== HT6 (Putative hexose transporter), Vitis vinifera ==

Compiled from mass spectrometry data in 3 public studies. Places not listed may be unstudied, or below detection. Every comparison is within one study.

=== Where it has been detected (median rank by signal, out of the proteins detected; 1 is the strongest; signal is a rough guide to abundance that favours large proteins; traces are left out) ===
berry skin | #110 of 1000 (1 study)
berry skin (Vitis vinifera with Vitis berlandieri with Vitis riparia) | #180 of 1000 (1 study)
berry skin (Vitis vinifera with Vitis labrusca) | #180 of 820 (1 study)
leaf petiole (Vitis vinifera with Grapevine red blotch virus) | #1700 of 4000 (1 study)
leaf (Vitis vinifera with Grapevine red blotch virus) | #1600 of 3000 (1 study)
leaf | #1600 of 2900 (1 study)
leaf petiole | #1900 of 3900 (1 study)

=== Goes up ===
berry mesocarp of Niagara Rosada grapevine | veraison vs pre-veraison | 8.8-fold (n=3)
berry mesocarp of Niagara Rosada grapevine | post-veraison vs pre-veraison | 11-fold (n=3)